# GMP synthase (glutamine-hydrolyzing) (5572671) in Aedes aegypti [A0A6I8T5M0]

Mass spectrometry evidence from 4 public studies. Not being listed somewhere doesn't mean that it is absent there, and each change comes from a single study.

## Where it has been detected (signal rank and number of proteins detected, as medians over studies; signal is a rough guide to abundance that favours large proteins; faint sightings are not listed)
- testis (Aedes aegypti with Wolbachia pipientis)	rank 170 of 2400 (1 study)
- midgut	rank 400 of 2900 (1 study)
- Aag-2 cells (Aedes aegypti with Chikungunya virus)	rank 390 of 1300 (1 study)
- Aag-2 cells	rank 460 of 1400 (1 study)
- embryo (Aedes aegypti with Wolbachia pipientis)	rank 650 of 1000 (1 study)
- larva	rank 590 of 860 (1 study)

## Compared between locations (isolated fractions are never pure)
- early embryo vs testis, in Aedes aegypti: 4x lower (n=3)